## menC o-succinylbenzoate synthase in Escherichia coli

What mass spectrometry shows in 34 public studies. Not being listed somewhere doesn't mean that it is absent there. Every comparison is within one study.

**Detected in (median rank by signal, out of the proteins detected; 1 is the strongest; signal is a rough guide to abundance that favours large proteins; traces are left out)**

- cultured cells (Escherichia coli with Escherichia virus T7)  no. 910 of 2700 (1 study)
- cultured cells (Escherichia coli with Escherichia phage hildybeyeler)  no. 1100 of 2400 (1 study)
- cultured cells  no. 1200 of 2100 (29 studies, middle half 1100 to 1300)
- biofilm  no. 1400 of 2400 (1 study)

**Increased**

- Escherichia coli K-12 cells growing in LB; 90 min outgrowth vs stationary phase (0 min): 2.3-fold (n=2)
- Escherichia coli K-12 DH5α cells grown in M9LB medium; early stationary phase vs exponential phase: 1.4-fold (n=3)
- Escherichia coli ATCC 25922 grown to early stationary phase in Mueller-Hinton broth; nitroxoline-resistant mutant M7 vs wild type: 1.8-fold (n=4)
- Escherichia coli BW25113 cells grown anaerobically in LB with nitrate; tusA deletion vs wild type: 1.5-fold (n=3)

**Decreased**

- Escherichia coli K-12 MG1655 cells grown in Gutnick minimal medium and nitrogen-starved for 24 h; hfq deletion vs wild type: 1.6-fold (n=3)